Sus scrofa P35479 (Leukocyte cysteine proteinase inhibitor 1)

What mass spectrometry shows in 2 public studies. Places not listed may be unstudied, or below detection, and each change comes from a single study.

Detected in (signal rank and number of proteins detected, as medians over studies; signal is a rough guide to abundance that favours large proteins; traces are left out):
- ileal contents | no. 140 of 270 (1 study)
- stomach pylorus | no. 990 of 3000 (1 study)
- distal colon | no. 1300 of 3200 (1 study)
- ileum | no. 2000 of 3300 (1 study)
- jejunum | no. 2200 of 3500 (1 study)
- proximal colon | no. 2400 of 3500 (1 study)